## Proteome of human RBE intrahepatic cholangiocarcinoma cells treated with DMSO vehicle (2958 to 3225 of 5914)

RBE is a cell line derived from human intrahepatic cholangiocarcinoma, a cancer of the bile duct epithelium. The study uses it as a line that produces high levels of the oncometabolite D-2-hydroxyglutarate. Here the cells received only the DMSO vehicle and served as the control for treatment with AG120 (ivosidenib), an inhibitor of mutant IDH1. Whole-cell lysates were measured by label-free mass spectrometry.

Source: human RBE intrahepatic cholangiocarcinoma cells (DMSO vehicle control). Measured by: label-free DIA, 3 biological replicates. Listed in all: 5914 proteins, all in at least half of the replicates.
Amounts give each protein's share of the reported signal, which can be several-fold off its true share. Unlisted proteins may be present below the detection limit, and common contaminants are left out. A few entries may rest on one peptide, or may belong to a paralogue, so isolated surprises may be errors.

2958. RCOR3	59 ppm
2959. STK25	59 ppm
2960. TRMT1L	59 ppm
2961. MTA1	59 ppm
2962. XPO4	59 ppm
2963. GTF2F1	59 ppm
2964. CTNNA2	59 ppm
2965. VPS11	59 ppm
2966. C15orf40	59 ppm
2967. TP53I3	59 ppm
2968. UROD	59 ppm
2969. ZUP1	59 ppm
2970. PFN2	59 ppm
2971. DUS3L	59 ppm
2972. SLC4A7	59 ppm
2973. CHD8	59 ppm
2974. ING4	59 ppm
2975. ACOT12	59 ppm
2976. PALS1	59 ppm
2977. HSD17B8	59 ppm
2978. GTF2E2	59 ppm
2979. HAUS5	59 ppm
2980. NCOR1	59 ppm
2981. DNAJC17	59 ppm
2982. ZNHIT3	59 ppm
2983. SEC24A	59 ppm
2984. ECHDC1	59 ppm
2985. NELFE	59 ppm
2986. UBL4A	59 ppm
2987. ACIN1	59 ppm
2988. RSF1	59 ppm
2989. GDAP2	59 ppm
2990. TRAPPC1	59 ppm
2991. YTHDF2	59 ppm
2992. PRPSAP2	59 ppm
2993. CHAMP1	59 ppm
2994. EFL1	58 ppm
2995. PRKAB1	58 ppm
2996. PIEZO1	58 ppm, seen in 2 of 3
2997. ZRANB2	58 ppm
2998. NDUFA6	58 ppm
2999. LLGL2	58 ppm
3000. SEC22A	58 ppm
3001. ERO1A	58 ppm
3002. GINS2	58 ppm
3003. RBM10	58 ppm
3004. WDR3	58 ppm
3005. PCYT1A	58 ppm
3006. SUN1	58 ppm
3007. KDSR	58 ppm
3008. PRRC1	58 ppm
3009. RIOX2	58 ppm
3010. DPF2	58 ppm
3011. LRRFIP1	58 ppm
3012. RBM26	58 ppm
3013. LIN7C	58 ppm
3014. IRF2BP1	58 ppm
3015. TCEAL4	58 ppm
3016. AIFM2	58 ppm
3017. OCLN	58 ppm
3018. NMT2	58 ppm
3019. MAD1L1	58 ppm
3020. CHDH	58 ppm
3021. M6PR	58 ppm
3022. TIPRL	58 ppm
3023. CDC20	58 ppm
3024. RIC8A	57 ppm
3025. RETSAT	57 ppm
3026. NFS1	57 ppm
3027. MLF2	57 ppm
3028. TYW1B/TYW1	57 ppm
3029. MCRIP1	57 ppm
3030. CYB5A	57 ppm
3031. TTC4	57 ppm
3032. GEMIN6	57 ppm
3033. OS9	57 ppm
3034. UBXN6	57 ppm
3035. PHF23	57 ppm
3036. RSRC2	57 ppm
3037. LGALS3	57 ppm
3038. UNC45A	57 ppm
3039. UXT	57 ppm
3040. RNF2	57 ppm
3041. PRDM15	57 ppm
3042. SLC19A1	57 ppm
3043. ASPSCR1	57 ppm
3044. GIPC1	57 ppm
3045. RBM15	57 ppm
3046. CSTF2T	57 ppm
3047. ADAM9	57 ppm
3048. ACTR6	57 ppm
3049. LSM1	57 ppm
3050. PAFAH1B2	57 ppm
3051. FBXO11	57 ppm
3052. TMEM192	57 ppm
3053. PTPN12	57 ppm
3054. TELO2	57 ppm
3055. RFC1	57 ppm
3056. ARPC1A	57 ppm
3057. GNPDA1	57 ppm
3058. NFKB1	57 ppm
3059. PBRM1	57 ppm
3060. RAP2B	57 ppm
3061. SEPHS1	57 ppm
3062. MRPL28	57 ppm
3063. LRRC1	57 ppm
3064. KPNA1	57 ppm
3065. TMEM106B	57 ppm
3066. PDSS2	57 ppm
3067. PHLDA2	57 ppm
3068. MRPL3	57 ppm
3069. OAS3	57 ppm
3070. VAMP3	57 ppm
3071. OR4D9	57 ppm
3072. SMG5	57 ppm
3073. ELOVL1	57 ppm
3074. TBC1D15	56 ppm
3075. VPS16	56 ppm
3076. TRIM59	56 ppm
3077. HARS2	56 ppm
3078. YEATS4	56 ppm
3079. LPIN3	56 ppm
3080. NECAP2	56 ppm
3081. DLG1	56 ppm
3082. PIGU	56 ppm
3083. ARPP19	56 ppm
3084. INO80C	56 ppm
3085. B3GAT3	56 ppm
3086. MET	56 ppm
3087. CPPED1	56 ppm
3088. ERGIC2	56 ppm
3089. ROCK1	56 ppm
3090. ATP2B4	56 ppm
3091. KANK2	56 ppm
3092. PARD6B	56 ppm
3093. ACAD10	56 ppm
3094. TNS2	56 ppm
3095. ATG9A	56 ppm
3096. PPOX	56 ppm
3097. SAMHD1	56 ppm
3098. CTPS2	56 ppm
3099. NCBP3	56 ppm
3100. NDUFAF4	56 ppm
3101. SLC2A6	56 ppm
3102. PPIP5K2	56 ppm
3103. GRWD1	56 ppm
3104. SLC35B2	56 ppm
3105. EI24	56 ppm
3106. ZDHHC13	56 ppm
3107. POLR3K	56 ppm
3108. RBM25	56 ppm
3109. FUT11	56 ppm
3110. TTC38	56 ppm
3111. AGPAT5	56 ppm
3112. SRP19	56 ppm
3113. HMCN1	56 ppm
3114. TESC	56 ppm
3115. HYPK	56 ppm
3116. PNN	56 ppm
3117. COPS9	55 ppm
3118. TMEM205	55 ppm
3119. RECQL	55 ppm
3120. STAT3	55 ppm
3121. EHBP1	55 ppm
3122. SRPRB	55 ppm
3123. ITPRID2	55 ppm
3124. SPAG5	55 ppm
3125. ARL6IP5	55 ppm
3126. FAM3C	55 ppm
3127. ASMTL	55 ppm
3128. RRM2	55 ppm
3129. PITPNB	55 ppm
3130. TRMT5	55 ppm
3131. CFLAR	55 ppm
3132. MCMBP	55 ppm
3133. TTK	55 ppm
3134. CDK5	55 ppm
3135. PAWR	55 ppm
3136. PTPRJ	55 ppm
3137. EMC10	55 ppm
3138. LRWD1	55 ppm
3139. RAB3GAP1	55 ppm
3140. NUP62	55 ppm
3141. AAGAB	55 ppm
3142. SDCBP	55 ppm
3143. SHKBP1	55 ppm
3144. PHLDA1	55 ppm
3145. STK4	55 ppm
3146. IFI16	55 ppm
3147. ANP32E	55 ppm
3148. THOC6	55 ppm
3149. PACSIN3	55 ppm
3150. GPAT4	55 ppm
3151. NSUN4	55 ppm
3152. NELFB	55 ppm
3153. POU2F1	55 ppm
3154. ATP6V1F	55 ppm
3155. MTMR12	55 ppm
3156. SYNE1	55 ppm
3157. NT5C2	55 ppm
3158. TIMM10B	55 ppm
3159. NRP2	55 ppm
3160. SS18	55 ppm
3161. SCLY	55 ppm
3162. ANAPC1	55 ppm
3163. DHX35	55 ppm
3164. UBE3A	55 ppm
3165. FXR2	55 ppm
3166. CUL2	55 ppm
3167. CADM1	55 ppm
3168. MTNAP1	54 ppm
3169. TXNDC9	54 ppm
3170. MFF	54 ppm
3171. DDX28	54 ppm
3172. UBE3C	54 ppm
3173. NADK2	54 ppm
3174. ABR	54 ppm
3175. LRRC57	54 ppm
3176. WDR74	54 ppm
3177. VPS29	54 ppm
3178. PHF20L1	54 ppm
3179. ACADS	54 ppm
3180. YJU2	54 ppm
3181. SPIN1	54 ppm
3182. ZFR	54 ppm
3183. ALG5	54 ppm
3184. PIAS2	54 ppm
3185. EMC2	54 ppm
3186. NME7	54 ppm
3187. PURB	54 ppm
3188. AFG2A	54 ppm
3189. APIP	54 ppm
3190. ZNF687	54 ppm
3191. SRFBP1	54 ppm
3192. HMGB2	54 ppm
3193. MRPL49	54 ppm
3194. SETD7	54 ppm
3195. TRMT61A	54 ppm
3196. C2CD5	54 ppm
3197. CXorf38	54 ppm
3198. WRNIP1	54 ppm
3199. LRCH1	54 ppm
3200. GUF1	54 ppm
3201. GOLGA1	54 ppm
3202. MAMLD1	54 ppm
3203. LAMTOR2	54 ppm
3204. CDC73	54 ppm
3205. CYBC1	54 ppm, seen in 2 of 3
3206. PIGG	54 ppm
3207. MTOR	54 ppm
3208. L3MBTL3	54 ppm
3209. MB21D2	54 ppm
3210. LOXL2	54 ppm
3211. MEN1	54 ppm
3212. POP7	54 ppm
3213. FADS3	54 ppm
3214. CNNM4	54 ppm
3215. ELF3	54 ppm, seen in 2 of 3
3216. SHOC2	54 ppm
3217. WDR4	54 ppm
3218. PDCD2	54 ppm
3219. SKP2	54 ppm
3220. FHL2	54 ppm
3221. MMS19	54 ppm
3222. NUDC	53 ppm
3223. MTRR	53 ppm
3224. ALDH4A1	53 ppm
3225. FAF2	53 ppm